**Danio rerio Isocitrate dehydrogenase [NAD] subunit, mitochondrial (idh3g)**

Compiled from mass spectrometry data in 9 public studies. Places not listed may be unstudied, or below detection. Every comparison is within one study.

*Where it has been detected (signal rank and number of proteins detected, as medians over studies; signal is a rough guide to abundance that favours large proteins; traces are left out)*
ventricle | no. 320 of 5000 (1 study)
atrium | no. 370 of 5300 (1 study)
heart atrium | no. 250 of 830 (1 study)
embryo | no. 630 of 3800 (1 study)
larval trunk | no. 800 of 5700 (1 study)
PAC2 cells | no. 840 of 6400 (1 study)
heart | no. 420 of 1200 (1 study)
sperm | no. 880 of 4700 (1 study)
liver | no. 990 of 5200 (1 study)
endothelial cells | no. 1300 of 2000 (1 study)